## NAXE (NAD(P)H-hydrate epimerase) in Cavia porcellus

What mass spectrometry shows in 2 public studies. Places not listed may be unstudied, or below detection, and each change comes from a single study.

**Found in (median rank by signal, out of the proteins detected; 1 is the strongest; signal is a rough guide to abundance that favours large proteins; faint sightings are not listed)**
• cochlea: rank 620 of 1300 (1 study)
• retina: rank 1400 of 6600 (1 study)
• choroid: rank 1500 of 6700 (1 study)
• sclera: rank 1800 of 6100 (1 study)